## pgp, Glycerol-3-phosphate phosphatase in Danio rerio

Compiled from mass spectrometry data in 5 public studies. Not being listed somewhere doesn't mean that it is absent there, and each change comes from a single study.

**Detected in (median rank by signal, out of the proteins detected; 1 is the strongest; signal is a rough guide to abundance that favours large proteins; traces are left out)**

• ventricle: no. 1100 of 5000 (1 study)
• PAC2 cells: no. 1300 of 6400 (1 study)
• larval trunk: no. 1500 of 6800 (1 study)
• atrium: no. 1500 of 5300 (1 study)
• eye: no. 1800 of 2700 (1 study)
• sperm: no. 3000 of 4700 (1 study)